== Proteins of human hippocampus pooled from temporal lobe epilepsy patients with hippocampal sclerosis and healthy controls (1 to 410 of 4105) ==

Hippocampal tissue from people with temporal lobe epilepsy and hippocampal sclerosis, and from healthy controls, was lysed in urea buffer and analysed by TMT-labelled LC-MS/MS. Within each group, extracts from several individuals were combined in equal amounts, and this page treats the epilepsy and control pools together as one material. Hippocampal sclerosis is marked by neuronal loss and reactive gliosis in the hippocampus, a common pathology in drug-resistant temporal lobe epilepsy.

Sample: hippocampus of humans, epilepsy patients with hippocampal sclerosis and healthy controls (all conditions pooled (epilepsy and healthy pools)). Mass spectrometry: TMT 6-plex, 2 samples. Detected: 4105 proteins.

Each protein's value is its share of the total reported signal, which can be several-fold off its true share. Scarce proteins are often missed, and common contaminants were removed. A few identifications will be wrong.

• GFAP Glial fibrillary acidic protein [P14136] [1.7%]
• MBP Myelin basic protein [P02686] [1.6%]
• SPTAN1 Spectrin alpha chain, non-erythrocytic 1 [Q13813] [1.6%]
• TUBB4B Tubulin beta-4B chain [P68371] [1.3%]
• SPTBN1 Spectrin beta chain, non-erythrocytic 1 [Q01082] [0.98%]
• ACTB Actin, cytoplasmic 1 [P60709] [0.92%]
• TUBA1A Tubulin alpha-1A chain [Q71U36] [0.9%]
• ALB Albumin [P02768] [0.82%]
• DPYSL2 Dihydropyrimidinase-related protein 2 [Q16555] [0.78%]
• PLEC Plectin [Q15149] [0.77%]
• HSPA8 Heat shock cognate 71 kDa protein [P11142] [0.76%]
• ENO1 Alpha-enolase [P06733] [0.66%]
• ALDOA Fructose-bisphosphate aldolase A [P04075] [0.63%]
• MAP2 Microtubule-associated protein 2 [P11137] [0.63%]
• GAPDH Glyceraldehyde-3-phosphate dehydrogenase [P04406] [0.62%]
• CNP 2',3'-cyclic-nucleotide 3'-phosphodiesterase [P09543] [0.57%]
• NEFM Neurofilament medium polypeptide [P07197] [0.56%]
• HBB Hemoglobin subunit beta [P68871] [0.51%]
• MAP1B Microtubule-associated protein 1B [P46821] [0.49%]
• PKM Pyruvate kinase PKM [P14618] [0.45%]
• PGK1 Phosphoglycerate kinase 1 [P00558] [0.44%]
• MDH2 Malate dehydrogenase, mitochondrial [P40926] [0.44%]
• CKB Creatine kinase B-type [P12277] [0.43%]
• NSF Vesicle-fusing ATPase [P46459] [0.42%]
• NEFL Neurofilament light polypeptide [P07196] [0.41%]
• HSP90AA1 Heat shock protein HSP 90-alpha [P07900] [0.4%]
• ANK2 Ankyrin-2 [Q01484] [0.4%]
• ATP5F1A ATP synthase F(1) complex subunit alpha, mitochondrial [P25705] [0.38%]
• CLTC Clathrin heavy chain 1 [Q00610] [0.38%]
• STXBP1 Syntaxin-binding protein 1 [P61764] [0.38%]
• HBA1 Hemoglobin subunit alpha [P69905] [0.37%]
• TUBB2A Tubulin beta-2A chain [Q13885] [0.37%]
• SYN1 Synapsin-1 [P17600] [0.36%]
• UCHL1 Ubiquitin carboxyl-terminal hydrolase isozyme L1 [P09936] [0.33%]
• PPIA Peptidyl-prolyl cis-trans isomerase A [P62937] [0.33%]
• MDH1 Malate dehydrogenase, cytoplasmic [P40925] [0.32%]
• ATP5F1B ATP synthase F(1) complex subunit beta, mitochondrial [P06576] [0.32%]
• PRDX1 Peroxiredoxin-1 [Q06830] [0.31%]
• YWHAZ 14-3-3 protein zeta/delta [P63104] [0.31%]
• ENO2 Gamma-enolase [P09104] [0.3%]
• VIM Vimentin [P08670] [0.3%]
• DYNC1H1 Cytoplasmic dynein 1 heavy chain 1 [Q14204] [0.3%]
• MAPT Microtubule-associated protein tau [P10636] [0.3%]
• TPI1 Triosephosphate isomerase [P60174] [0.3%]
• HSPD1 60 kDa heat shock protein, mitochondrial [P10809] [0.3%]
• DNM1 Dynamin-1 [Q05193] [0.29%]
• MAP1A Microtubule-associated protein 1A [P78559] [0.29%]
• GDI1 Rab GDP dissociation inhibitor alpha [P31150] [0.28%]
• GLUD1 Glutamate dehydrogenase 1, mitochondrial [P00367] [0.28%]
• VCAN Versican core protein [P13611] [0.28%]
• ATP1A2 Sodium/potassium-transporting ATPase subunit alpha-2 [P50993] [0.28%]
• TUBB3 Tubulin beta-3 chain [Q13509] [0.27%]
• NCAM1 Neural cell adhesion molecule 1 [P13591] [0.27%]
• INA Alpha-internexin [Q16352] [0.27%]
• ACO2 Aconitate hydratase, mitochondrial [Q99798] [0.26%]
• CNTN1 Contactin-1 [Q12860] [0.26%]
• CFL1 Cofilin-1 [P23528] [0.26%]
• CALM1 Calmodulin-1 [P0DP23] [0.26%]
• ALDOC Fructose-bisphosphate aldolase C [P09972] [0.26%]
• ATP1A3 Sodium/potassium-transporting ATPase subunit alpha-3 [P13637] [0.26%]
• LDHB L-lactate dehydrogenase B chain [P07195] [0.24%]
• ANXA6 Annexin A6 [P08133] [0.24%]
• HK1 Hexokinase-1 [P19367] [0.23%]
• GNAO1 Guanine nucleotide-binding protein G(o) subunit alpha [P09471] [0.23%]
• PRDX2 Peroxiredoxin-2 [P32119] [0.22%]
• PEBP1 Phosphatidylethanolamine-binding protein 1 [P30086] [0.22%]
• RPS27A Ubiquitin-ribosomal protein eS31 fusion protein [P62979] [0.22%]
• YWHAE 14-3-3 protein epsilon [P62258] [0.22%]
• TKT Transketolase [P29401] [0.22%]
• HSPA9 Stress-70 protein, mitochondrial [P38646] [0.21%]
• GPI Glucose-6-phosphate isomerase [P06744] [0.21%]
• HSPA1B Heat shock 70 kDa protein 1B [P0DMV9] [0.21%]
• SEPTIN7 Septin-7 [Q16181] [0.21%]
• TUBB4A Tubulin beta-4A chain [P04350] [0.2%]
• DDAH1 N(G),N(G)-dimethylarginine dimethylaminohydrolase 1 [O94760] [0.2%]
• EPB41L3 Band 4.1-like protein 3 [Q9Y2J2] [0.19%]
• WDR1 WD repeat-containing protein 1 [O75083] [0.19%]
• CRMP1 Dihydropyrimidinase-related protein 1 [Q14194] [0.19%]
• ATP6V1B2 V-type proton ATPase subunit B, brain isoform [P21281] [0.19%]
• VDAC1 Non-selective voltage-gated ion channel VDAC1 [P21796] [0.18%]
• SNCG Gamma-synuclein [O76070] [0.18%]
• MYH10 Myosin-10 [P35580] [0.18%]
• CAMK2A Calcium/calmodulin-dependent protein kinase type II subunit alpha [Q9UQM7] [0.18%]
• PACSIN1 Protein kinase C and casein kinase substrate in neurons protein 1 [Q9BY11] [0.18%]
• PGAM1 Phosphoglycerate mutase 1 [P18669] [0.17%]
• YWHAG 14-3-3 protein gamma [P61981] [0.17%]
• AP2B1 AP-2 complex subunit beta [P63010] [0.17%]
• CKMT1A Creatine kinase U-type, mitochondrial [P12532] [0.17%]
• PYGB Glycogen phosphorylase, brain form [P11216] [0.17%]
• TPPP Tubulin polymerization-promoting protein [O94811] [0.16%]
• HSPH1 Heat shock protein 105 kDa [Q92598] [0.16%]
• PLP1 Myelin proteolipid protein [P60201] [0.16%]
• TUBA4A Tubulin alpha-4A chain [P68366] [0.16%]
• STIP1 Stress-induced-phosphoprotein 1 [P31948] [0.16%]
• EZR Ezrin [P15311] [0.16%]
• HSPA5 Endoplasmic reticulum chaperone BiP [P11021] [0.15%]
• HADHA Trifunctional enzyme subunit alpha, mitochondrial [P40939] [0.15%]
• VCP Transitional endoplasmic reticulum ATPase [P55072] [0.15%]
• ATP2B1 Plasma membrane calcium-transporting ATPase 1 [P20020] [0.15%]
• GSN Gelsolin [P06396] [0.15%]
• ATP1B1 Sodium/potassium-transporting ATPase subunit beta-1 [P05026] [0.15%]
• GNB2 Guanine nucleotide-binding protein G(I)/G(S)/G(T) subunit beta-2 [P62879] [0.15%]
• CRYAB Alpha-crystallin B chain [P02511] [0.15%]
• IMMT MICOS complex subunit MIC60 [Q16891] [0.15%]
• HSP90B1 Endoplasmin [P14625] [0.15%]
• SYT1 Synaptotagmin-1 [P21579] [0.14%]
• SOD1 Superoxide dismutase [Cu-Zn] [P00441] [0.14%]
• STMN1 Stathmin [P16949] [0.14%]
• CBR1 Carbonyl reductase [NADPH] 1 [P16152] [0.14%]
• NNT NAD(P) transhydrogenase, mitochondrial [Q13423] [0.14%]
• NDUFS1 NADH-ubiquinone oxidoreductase 75 kDa subunit, mitochondrial [P28331] [0.14%]
• SPTBN2 Spectrin beta chain, non-erythrocytic 2 [O15020] [0.14%]
• SUCLA2 Succinate--CoA ligase [ADP-forming] subunit beta, mitochondrial [Q9P2R7] [0.14%]
• NAPB Beta-soluble NSF attachment protein [Q9H115] [0.14%]
• SNAP25 Synaptosomal-associated protein 25 [P60880] [0.14%]
• EEF1A1 Elongation factor 1-alpha 1 [P68104] [0.14%]
• VDAC2 Non-selective voltage-gated ion channel VDAC2 [P45880] [0.14%]
• DLD Dihydrolipoyl dehydrogenase, mitochondrial [P09622] [0.14%]
• ATP6V1E1 V-type proton ATPase subunit E 1 [P36543] [0.14%]
• GOT2 Aspartate aminotransferase, mitochondrial [P00505] [0.14%]
• ACTN4 Alpha-actinin-4 [O43707] [0.14%]
• SH3GL2 Endophilin-A1 [Q99962] [0.14%]
• HSPE1 10 kDa heat shock protein, mitochondrial [P61604] [0.14%]
• BASP1 Brain acid soluble protein 1 [P80723] [0.14%]
• HSPA4 Heat shock 70 kDa protein 4 [P34932] [0.14%]
• OXCT1 Succinyl-CoA:3-ketoacid coenzyme A transferase 1, mitochondrial [P55809] [0.14%]
• PFKP ATP-dependent 6-phosphofructokinase, platelet type [Q01813] [0.13%]
• ALDH7A1 Alpha-aminoadipic semialdehyde dehydrogenase [P49419] [0.13%]
• STX1B Syntaxin-1B [P61266] [0.13%]
• HSP90AB1 Heat shock protein HSP 90-beta [P08238] [0.13%]
• FTH1 Ferritin heavy chain [P02794] [0.13%]
• PPP3CA Protein phosphatase 3 catalytic subunit alpha [Q08209] [0.13%]
• HSPA2 Heat shock-related 70 kDa protein 2 [P54652] [0.13%]
• AHNAK Neuroblast differentiation-associated protein AHNAK [Q09666] [0.13%]
• SEPTIN11 Septin-11 [Q9NVA2] [0.13%]
• TF Serotransferrin [P02787] [0.13%]
• ALDH6A1 Methylmalonate-semialdehyde/malonate-semialdehyde dehydrogenase [acylating], mitochondrial [Q02252] [0.13%]
• TLN2 Talin-2 [Q9Y4G6] [0.13%]
• CAP1 Adenylyl cyclase-associated protein 1 [Q01518] [0.13%]
• ATP6V1A V-type proton ATPase catalytic subunit A [P38606] [0.13%]
• SLC25A6 ADP/ATP translocase 3 [P12236] [0.13%]
• PFN1 Profilin-1 [P07737] [0.13%]
• PARK7 Parkinson disease protein 7 [Q99497] [0.13%]
• IDH2 Isocitrate dehydrogenase [NADP], mitochondrial [P48735] [0.13%]
• BSN Protein bassoon [Q9UPA5] [0.13%]
• SEPTIN3 Neuronal-specific septin-3 [Q9UH03] [0.13%]
• EPB41L1 Band 4.1-like protein 1 [Q9H4G0] [0.13%]
• CCT5 T-complex protein 1 subunit epsilon [P48643] [0.12%]
• ATP1A1 Sodium/potassium-transporting ATPase subunit alpha-1 [P05023] [0.12%]
• ALDH2 Aldehyde dehydrogenase, mitochondrial [P05091] [0.12%]
• HSPA12A Heat shock 70 kDa protein 12A [O43301] [0.12%]
• AMPH Amphiphysin [P49418] [0.12%]
• GOT1 Aspartate aminotransferase, cytoplasmic [P17174] [0.12%]
• LMNA Prelamin-A/C [P02545] [0.12%]
• PRDX3 Thioredoxin-dependent peroxide reductase, mitochondrial [P30048] [0.12%]
• SCRN1 Secernin-1 [Q12765] [0.12%]
• CA2 Carbonic anhydrase 2 [P00918] [0.12%]
• SNCB Beta-synuclein [Q16143] [0.12%]
• CCT8 T-complex protein 1 subunit theta [P50990] [0.12%]
• TPM1 Tropomyosin alpha-1 chain [P09493] [0.12%]
• TMSB4X Thymosin beta-4 [P62328] [0.12%]
• TNR Tenascin-R [Q92752] [0.12%]
• CSRP1 Cysteine and glycine-rich protein 1 [P21291] [0.12%]
• GAP43 Neuromodulin [P17677] [0.12%]
• NRCAM Neuronal cell adhesion molecule [Q92823] [0.12%]
• PHGDH D-3-phosphoglycerate dehydrogenase [O43175] [0.12%]
• TUFM Elongation factor Tu, mitochondrial [P49411] [0.12%]
• OPA1 Dynamin-like GTPase OPA1, mitochondrial [O60313] [0.11%]
• UBA1 Ubiquitin-like modifier-activating enzyme 1 [P22314] [0.11%]
• PDCD6IP Programmed cell death 6-interacting protein [Q8WUM4] [0.11%]
• SYNJ1 Synaptojanin-1 [O43426] [0.11%]
• P0DOX5 Immunoglobulin gamma-1 heavy chain [0.11%]
• BCAN Brevican core protein [Q96GW7] [0.11%]
• LDHA L-lactate dehydrogenase A chain [P00338] [0.11%]
• UQCRC2 Cytochrome b-c1 complex subunit 2, mitochondrial [P22695] [0.11%]
• HNRNPA2B1 Heterogeneous nuclear ribonucleoproteins A2/B1 [P22626] [0.11%]
• DPYSL5 Dihydropyrimidinase-related protein 5 [Q9BPU6] [0.11%]
• PTPRZ1 Receptor-type tyrosine-protein phosphatase zeta [P23471] [0.11%]
• CNDP2 Cytosolic non-specific dipeptidase [Q96KP4] [0.11%]
• BIN1 Myc box-dependent-interacting protein 1 [O00499] [0.11%]
• PDHA1 Pyruvate dehydrogenase E1 component subunit alpha, somatic form, mitochondrial [P08559] [0.11%]
• SYN2 Synapsin-2 [Q92777] [0.11%]
• YWHAH 14-3-3 protein eta [Q04917] [0.11%]
• ATP5PO ATP synthase peripheral stalk subunit OSCP, mitochondrial [P48047] [0.11%]
• DPYSL3 Dihydropyrimidinase-related protein 3 [Q14195] [0.11%]
• FABP5 Fatty acid-binding protein 5 [Q01469] [0.11%]
• ACOT7 Cytosolic acyl coenzyme A thioester hydrolase [O00154] [0.11%]
• SNCA Alpha-synuclein [P37840] [0.11%]
• ADD2 Beta-adducin [P35612] [0.11%]
• PDIA3 Protein disulfide-isomerase A3 [P30101] [0.1%]
• FLNA Filamin-A [P21333] [0.1%]
• MYH9 Myosin-9 [P35579] [0.1%]
• ACAT1 Acetyl-CoA acetyltransferase, mitochondrial [P24752] [0.1%]
• NAPG Gamma-soluble NSF attachment protein [Q99747] [0.1%]
• RAB3A Ras-related protein Rab-3A [P20336] [0.1%]
• RTN4 Reticulon-4 [Q9NQC3] [0.1%]
• TALDO1 Transaldolase [P37837] [0.1%]
• FSCN1 Fascin [Q16658] [0.1%]
• ALDH1L1 Cytosolic 10-formyltetrahydrofolate dehydrogenase [O75891] [0.1%]
• GNB1 Guanine nucleotide-binding protein G(I)/G(S)/G(T) subunit beta-1 [P62873] [0.1%]
• PFKM ATP-dependent 6-phosphofructokinase, muscle type [P08237] [0.1%]
• PDHB Pyruvate dehydrogenase E1 component subunit beta, mitochondrial [P11177] [0.1%]
• CCT6A T-complex protein 1 subunit zeta [P40227] [0.1%]
• PRKCA Protein kinase C alpha type [P17252] [0.099%]
• MAP4 Microtubule-associated protein 4 [P27816] [0.099%]
• SLC1A2 Excitatory amino acid transporter 2 [P43004] [0.099%]
• EPB41L2 Band 4.1-like protein 2 [O43491] [0.099%]
• DNM1L Dynamin-1-like protein [O00429] [0.098%]
• EEF2 Elongation factor 2 [P13639] [0.098%]
• MSN Moesin [P26038] [0.098%]
• DBI Acyl-CoA-binding protein [P07108] [0.098%]
• NFASC Neurofascin [O94856] [0.098%]
• NPEPPS Puromycin-sensitive aminopeptidase [P55786] [0.098%]
• GSTP1 Glutathione S-transferase P [P09211] [0.097%]
• CCT3 T-complex protein 1 subunit gamma [P49368] [0.097%]
• CYCS Cytochrome c [P99999] [0.097%]
• MYO5A Unconventional myosin-Va [Q9Y4I1] [0.096%]
• MAP6 Microtubule-associated protein 6 [Q96JE9] [0.096%]
• ATP5PD ATP synthase peripheral stalk subunit d, mitochondrial [O75947] [0.095%]
• MAP2K1 Dual specificity mitogen-activated protein kinase kinase 1 [Q02750] [0.095%]
• FABP3 Fatty acid-binding protein, heart [P05413] [0.094%]
• PPP2R1A Serine/threonine-protein phosphatase 2A 65 kDa regulatory subunit A alpha isoform [P30153] [0.093%]
• MAPRE3 Microtubule-associated protein RP/EB family member 3 [Q9UPY8] [0.092%]
• P4HB Protein disulfide-isomerase [P07237] [0.092%]
• TCP1 T-complex protein 1 subunit alpha [P17987] [0.092%]
• GPD2 Glycerol-3-phosphate dehydrogenase, mitochondrial [P43304] [0.091%]
• ATP6V0A1 V-type proton ATPase 116 kDa subunit a 1 [Q93050] [0.09%]
• H2BC12 Histone H2B type 1-K [O60814] [0.09%]
• NEFH Neurofilament heavy polypeptide [P12036] [0.09%]
• KIF5C Kinesin heavy chain isoform 5C [O60282] [0.09%]
• PAFAH1B1 Platelet-activating factor acetylhydrolase IB subunit beta [P43034] [0.09%]
• CCT2 T-complex protein 1 subunit beta [P78371] [0.089%]
• TMOD2 Tropomodulin-2 [Q9NZR1] [0.089%]
• ALDH5A1 Succinate-semialdehyde dehydrogenase, mitochondrial [P51649] [0.089%]
• ABAT 4-aminobutyrate aminotransferase, mitochondrial [P80404] [0.088%]
• SEPTIN2 Septin-2 [Q15019] [0.087%]
• APOA1 Apolipoprotein A-I [P02647] [0.087%]
• SEPTIN5 Septin-5 [Q99719] [0.087%]
• MAPRE2 Microtubule-associated protein RP/EB family member 2 [Q15555] [0.087%]
• GLUL Glutamine synthetase [P15104] [0.086%]
• FH Fumarate hydratase, mitochondrial [P07954] [0.086%]
• MARCKS Myristoylated alanine-rich C-kinase substrate [P29966] [0.086%]
• QDPR Dihydropteridine reductase [P09417] [0.085%]
• ALDH9A1 4-trimethylaminobutyraldehyde dehydrogenase [P49189] [0.085%]
• MTHFD1 C-1-tetrahydrofolate synthase, cytoplasmic [P11586] [0.085%]
• IDH3A Isocitrate dehydrogenase [NAD] subunit alpha, mitochondrial [P50213] [0.084%]
• CPNE6 Copine-6 [O95741] [0.084%]
• GDA Guanine deaminase [Q9Y2T3] [0.084%]
• ANK3 Ankyrin-3 [Q12955] [0.084%]
• AARS1 Alanine--tRNA ligase, cytoplasmic [P49588] [0.084%]
• ACTN1 Alpha-actinin-1 [P12814] [0.084%]
• AP2A1 AP-2 complex subunit alpha-1 [O95782] [0.084%]
• PSD3 PH and SEC7 domain-containing protein 3 [Q9NYI0] [0.083%]
• VCL Vinculin [P18206] [0.083%]
• H1-3 Histone H1.3 [P16402] [0.083%]
• DCTN1 Dynactin subunit 1 [Q14203] [0.083%]
• ANXA5 Annexin A5 [P08758] [0.082%]
• CAPZB F-actin-capping protein subunit beta [P47756] [0.082%]
• SH3GLB2 Endophilin-B2 [Q9NR46] [0.082%]
• PCMT1 Protein-L-isoaspartate(D-aspartate) O-methyltransferase [P22061] [0.082%]
• SNAP91 Clathrin coat assembly protein AP180 [O60641] [0.081%]
• CORO1A Coronin-1A [P31146] [0.081%]
• CCT7 T-complex protein 1 subunit eta [Q99832] [0.08%]
• USP5 Ubiquitin carboxyl-terminal hydrolase 5 [P45974] [0.08%]
• CAND1 Cullin-associated NEDD8-dissociated protein 1 [Q86VP6] [0.08%]
• STX1A Syntaxin-1A [Q16623] [0.08%]
• VDAC3 Non-selective voltage-gated ion channel VDAC3 [Q9Y277] [0.08%]
• TNC Tenascin [P24821] [0.08%]
• LSAMP Limbic system-associated membrane protein [Q13449] [0.079%]
• PRDX5 Peroxiredoxin-5, mitochondrial [P30044] [0.079%]
• RUFY3 Protein RUFY3 [Q7L099] [0.079%]
• CA1 Carbonic anhydrase 1 [P00915] [0.079%]
• AKAP12 A-kinase anchor protein 12 [Q02952] [0.078%]
• CTTN Src substrate cortactin [Q14247] [0.078%]
• LRPPRC Leucine-rich PPR motif-containing protein, mitochondrial [P42704] [0.077%]
• MACF1 Microtubule-actin cross-linking factor 1, isoforms 1/2/3/4/5 [Q9UPN3] [0.077%]
• CAP2 Adenylyl cyclase-associated protein 2 [P40123] [0.077%]
• NAPA Alpha-soluble NSF attachment protein [P54920] [0.077%]
• NME1 Nucleoside diphosphate kinase A [P15531] [0.077%]
• FARSB Phenylalanine--tRNA ligase beta subunit [Q9NSD9] [0.076%]
• GLS Glutaminase kidney isoform, mitochondrial [O94925] [0.076%]
• DLAT Dihydrolipoyllysine-residue acetyltransferase component of pyruvate dehydrogenase complex, mitochondrial [P10515] [0.076%]
• COX4I1 Cytochrome c oxidase subunit 4 isoform 1, mitochondrial [P13073] [0.075%]
• PHB1 Prohibitin 1 [P35232] [0.075%]
• TRIM2 Tripartite motif-containing protein 2 [Q9C040] [0.075%]
• CCT4 T-complex protein 1 subunit delta [P50991] [0.075%]
• DSTN Destrin [P60981] [0.075%]
• PPIB Peptidyl-prolyl cis-trans isomerase B [P23284] [0.075%]
• UQCRC1 Cytochrome b-c1 complex subunit 1, mitochondrial [P31930] [0.075%]
• ADD1 Alpha-adducin [P35611] [0.074%]
• IDH3B Isocitrate dehydrogenase [NAD] subunit beta, mitochondrial [O43837] [0.074%]
• PGM1 Phosphoglucomutase-1 [P36871] [0.074%]
• BAIAP2 BAR/IMD domain-containing adapter protein 2 [Q9UQB8] [0.074%]
• ACTR1A Alpha-centractin [P61163] [0.074%]
• CRYM Ketimine reductase mu-crystallin [Q14894] [0.073%]
• ATP2A2 Sarcoplasmic/endoplasmic reticulum calcium ATPase 2 [P16615] [0.073%]
• CTSD Cathepsin D [P07339] [0.073%]
• SEPTIN4 Septin-4 [O43236] [0.073%]
• YWHAQ 14-3-3 protein theta [P27348] [0.073%]
• UGP2 UTP--glucose-1-phosphate uridylyltransferase [Q16851] [0.073%]
• PFN2 Profilin-2 [P35080] [0.073%]
• SIRT2 NAD-dependent protein deacetylase sirtuin-2 [Q8IXJ6] [0.073%]
• NCAM2 Neural cell adhesion molecule 2 [O15394] [0.073%]
• DCLK1 Serine/threonine-protein kinase DCLK1 [O15075] [0.073%]
• TLN1 Talin-1 [Q9Y490] [0.073%]
• ADH5 Alcohol dehydrogenase class-3 [P11766] [0.073%]
• CAMK2B Calcium/calmodulin-dependent protein kinase type II subunit beta [Q13554] [0.072%]
• ATP6V1C1 V-type proton ATPase subunit C 1 [P21283] [0.072%]
• TAGLN3 Transgelin-3 [Q9UI15] [0.071%]
• PSAT1 Phosphoserine aminotransferase [Q9Y617] [0.071%]
• GDI2 Rab GDP dissociation inhibitor beta [P50395] [0.071%]
• CTNNA2 Catenin alpha-2 [P26232] [0.071%]
• RAN GTP-binding nuclear protein Ran [P62826] [0.071%]
• SDHA Succinate dehydrogenase [ubiquinone] flavoprotein subunit, mitochondrial [P31040] [0.071%]
• ECHS1 Enoyl-CoA hydratase, mitochondrial [P30084] [0.071%]
• AKR1B1 Aldo-keto reductase family 1 member B1 [P15121] [0.071%]
• EEA1 Early endosome antigen 1 [Q15075] [0.071%]
• PPP3R1 Calcineurin subunit B type 1 [P63098] [0.071%]
• KLC1 Kinesin light chain 1 [Q07866] [0.07%]
• PGD 6-phosphogluconate dehydrogenase, decarboxylating [P52209] [0.069%]
• SOD2 Superoxide dismutase [Mn], mitochondrial [P04179] [0.069%]
• AP2A2 AP-2 complex subunit alpha-2 [O94973] [0.069%]
• CS Citrate synthase, mitochondrial [O75390] [0.068%]
• HSPB1 Heat shock protein beta-1 [P04792] [0.068%]
• DST Dystonin [Q03001] [0.067%]
• ALDH4A1 Delta-1-pyrroline-5-carboxylate dehydrogenase, mitochondrial [P30038] [0.066%]
• CPLX2 Complexin-2 [Q6PUV4] [0.066%]
• TUBB6 Tubulin beta-6 chain [Q9BUF5] [0.066%]
• MAOB Amine oxidase [flavin-containing] B [P27338] [0.065%]
• PALM Paralemmin-1 [O75781] [0.065%]
• EEF1A2 Elongation factor 1-alpha 2 [Q05639] [0.065%]
• PRKCG Protein kinase C gamma type [P05129] [0.064%]
• AHCYL1 S-adenosylhomocysteine hydrolase-like protein 1 [O43865] [0.064%]
• NHERF1 Na(+)/H(+) exchange regulatory cofactor NHE-RF1 [O14745] [0.064%]
• PSAP Prosaposin [P07602] [0.064%]
• OLA1 Obg-like ATPase 1 [Q9NTK5] [0.064%]
• CLIP2 CAP-Gly domain-containing linker protein 2 [Q9UDT6] [0.064%]
• SERPINA1 Alpha-1-antitrypsin [P01009] [0.064%]
• PHB2 Prohibitin-2 [Q99623] [0.064%]
• GSTO1 Glutathione S-transferase omega-1 [P78417] [0.064%]
• TUBB Tubulin beta chain [P07437] [0.064%]
• ATIC Bifunctional purine biosynthesis protein ATIC [P31939] [0.063%]
• DNAJC6 Auxilin [O75061] [0.063%]
• DLG4 Disks large homolog 4 [P78352] [0.063%]
• LGALS1 Galectin-1 [P09382] [0.063%]
• MTPN Myotrophin [P58546] [0.063%]
• NDUFV1 NADH dehydrogenase [ubiquinone] flavoprotein 1, mitochondrial [P49821] [0.062%]
• PLCB1 1-phosphatidylinositol 4,5-bisphosphate phosphodiesterase beta-1 [Q9NQ66] [0.062%]
• HAGH Hydroxyacylglutathione hydrolase, mitochondrial [Q16775] [0.062%]
• SEPTIN9 Septin-9 [Q9UHD8] [0.062%]
• ARHGDIA Rho GDP-dissociation inhibitor 1 [P52565] [0.062%]
• DPYSL4 Dihydropyrimidinase-related protein 4 [O14531] [0.062%]
• GLOD4 Glyoxalase domain-containing protein 4 [Q9HC38] [0.062%]
• SIRPA Tyrosine-protein phosphatase non-receptor type substrate 1 [P78324] [0.062%]
• RAC1 Ras-related C3 botulinum toxin substrate 1 [P63000] [0.061%]
• LMNB2 Lamin-B2 [Q03252] [0.061%]
• PRDX6 Peroxiredoxin-6 [P30041] [0.061%]
• TPPP3 Tubulin polymerization-promoting protein family member 3 [Q9BW30] [0.061%]
• HADH Hydroxyacyl-coenzyme A dehydrogenase, mitochondrial [Q16836] [0.061%]
• NCAN Neurocan core protein [O14594] [0.061%]
• AP2M1 AP-2 complex subunit mu [Q96CW1] [0.061%]
• ROCK2 Rho-associated protein kinase 2 [O75116] [0.061%]
• VSNL1 Visinin-like protein 1 [P62760] [0.061%]
• ARPC1A Actin-related protein 2/3 complex subunit 1A [Q92747] [0.061%]
• TOMM70 Mitochondrial import receptor subunit TOM70 [O94826] [0.061%]
• DBN1 Drebrin [Q16643] [0.06%]
• PEA15 Astrocytic phosphoprotein PEA-15 [Q15121] [0.06%]
• EHD3 EH domain-containing protein 3 [Q9NZN3] [0.059%]
• ANXA2 Annexin A2 [P07355] [0.059%]
• MOG Myelin-oligodendrocyte glycoprotein [Q16653] [0.059%]
• HSPA4L Heat shock 70 kDa protein 4L [O95757] [0.059%]
• ARPC2 Actin-related protein 2/3 complex subunit 2 [O15144] [0.059%]
• ACTA1 Actin, alpha skeletal muscle [P68133] [0.059%]
• ACLY ATP-citrate synthase [P53396] [0.059%]
• A2M Alpha-2-macroglobulin [P01023] [0.059%]
• IGSF8 Immunoglobulin superfamily member 8 [Q969P0] [0.059%]
• NPTN Neuroplastin [Q9Y639] [0.059%]
• SELENBP1 Methanethiol oxidase [Q13228] [0.059%]
• BCAS1 Breast carcinoma-amplified sequence 1 [O75363] [0.058%]
• RDX Radixin [P35241] [0.058%]
• DMXL2 DmX-like protein 2 [Q8TDJ6] [0.058%]
• NDUFA7 NADH dehydrogenase [ubiquinone] 1 alpha subcomplex subunit 7 [O95182] [0.058%]
• ALDH1A1 Aldehyde dehydrogenase 1A1 [P00352] [0.057%]
• MT3 Metallothionein-3 [P25713] [0.057%]
• CADM3 Cell adhesion molecule 3 [Q8N126] [0.057%]
• ESD S-formylglutathione hydrolase [P10768] [0.057%]
• FASN Fatty acid synthase [P49327] [0.057%]
• RAP1GDS1 Rap1 GTPase-GDP dissociation stimulator 1 [P52306] [0.057%]
• CD47 Leukocyte surface antigen CD47 [Q08722] [0.056%]
• PDHX Pyruvate dehydrogenase protein X component, mitochondrial [O00330] [0.056%]
• OGDH 2-oxoglutarate dehydrogenase complex component E1 [Q02218] [0.056%]
• ATP5IF1 ATPase inhibitor, mitochondrial [Q9UII2] [0.056%]
• AK1 Adenylate kinase isoenzyme 1 [P00568] [0.056%]
• PCLO Protein piccolo [Q9Y6V0] [0.055%]
• PABPC1 Polyadenylate-binding protein 1 [P11940] [0.055%]
• IGKC Immunoglobulin kappa constant [P01834] [0.055%]
• COX5A Cytochrome c oxidase subunit 5A, mitochondrial [P20674] [0.055%]
• GATD3 Glutamine amidotransferase-like class 1 domain-containing protein 3, mitochondrial [P0DPI2] [0.055%]
• C3 Complement C3 [P01024] [0.055%]
• LAP3 Cytosol aminopeptidase [P28838] [0.055%]
• ETFB Electron transfer flavoprotein subunit beta [P38117] [0.055%]
• LASP1 LIM and SH3 domain protein 1 [Q14847] [0.055%]
• CADPS Calcium-dependent secretion activator 1 [Q9ULU8] [0.054%]
• RTN3 Reticulon-3 [O95197] [0.054%]
• CACYBP Calcyclin-binding protein [Q9HB71] [0.054%]
• L1CAM Neural cell adhesion molecule L1 [P32004] [0.054%]
• PCBP1 Poly(rC)-binding protein 1 [Q15365] [0.054%]
• HNRNPU Heterogeneous nuclear ribonucleoprotein U [Q00839] [0.054%]
• ICAM5 Intercellular adhesion molecule 5 [Q9UMF0] [0.054%]
• EFHD2 EF-hand domain-containing protein D2 [Q96C19] [0.054%]

Glial fibrillary acidic protein and myelin basic protein lead the list, followed by spectrins, tubulins, neurofilaments and synaptic vesicle proteins such as synapsin-1, syntaxin-binding protein 1 and dynamin-1, which together look like brain tissue rich in astrocytes, myelin and neurons. GFAP's top position may partly reflect the gliosis typical of sclerotic hippocampus in the epilepsy pool. Albumin and haemoglobin chains come from blood retained in the tissue. The two replicates are the same pooled extracts labelled twice with different TMT tags. They are technical repeats of pools from four individuals per group, not independent samples.